# GSTZ1 – maleylacetoacetate isomerase, Felis catus

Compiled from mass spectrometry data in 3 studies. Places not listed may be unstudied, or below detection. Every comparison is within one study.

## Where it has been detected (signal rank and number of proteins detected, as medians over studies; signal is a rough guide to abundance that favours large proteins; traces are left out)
* renal cortex  #370 of 2600 (1 study)
* adipose tissue  #200 of 350 (1 study)
* oocytes  #610 of 3200 (1 study)
* renal medulla  #540 of 2400 (1 study)
* skeletal muscle  #700 of 2100 (1 study)
* connective tissue  #1300 of 1800 (1 study)